Oryza sativa OsI_18108, Eukaryotic translation initiation factor 3 subunit F

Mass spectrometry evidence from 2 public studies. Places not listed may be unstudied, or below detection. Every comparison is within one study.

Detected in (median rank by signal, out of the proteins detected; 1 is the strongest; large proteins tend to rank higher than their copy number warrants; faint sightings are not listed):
* leaf	no. 5400 of 10000 (1 study)

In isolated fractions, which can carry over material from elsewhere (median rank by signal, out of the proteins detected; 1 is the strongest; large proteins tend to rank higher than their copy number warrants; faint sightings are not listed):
* leaf, plasma membrane	no. 420 of 2000 (1 study)
* leaf sheath, plasma membrane	no. 420 of 1900 (1 study)